Title: Putative ferredoxin/ferredoxin-NADP reductase (Putative secreted protein) (SCO0681), Streptomyces coelicolor

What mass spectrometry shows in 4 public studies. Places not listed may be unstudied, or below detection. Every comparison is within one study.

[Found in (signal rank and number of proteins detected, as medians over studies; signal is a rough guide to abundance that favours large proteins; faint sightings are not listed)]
cultured cells	rank 310 of 1800 (4 studies, 120 to 910)

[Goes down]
mycelium of Streptomyces coelicolor M145 from batch fermentations | 41 h vs 29 h after inoculation (after vs before phosphate depletion) | 1.9-fold (n=3)
mycelium of Streptomyces coelicolor M1152 from batch fermentations | 65 h vs 33 h after inoculation (after vs before phosphate depletion) | 2.3-fold (n=3)